MSRA1 (Peptide methionine sulfoxide reductase A1), Arabidopsis thaliana

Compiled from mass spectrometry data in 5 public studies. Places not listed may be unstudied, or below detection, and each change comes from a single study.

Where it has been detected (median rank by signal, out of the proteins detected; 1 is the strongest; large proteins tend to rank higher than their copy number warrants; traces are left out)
- seedling | rank 3400 of 5800 (3 studies, 2600 to 4500)
- seed | rank 4100 of 7800 (1 study)

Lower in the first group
- roots of 11-day-old Arabidopsis thaliana seedlings | 10 mM KNO3 vs 1 mM KNO3, in anac mutant | 2x (n=3)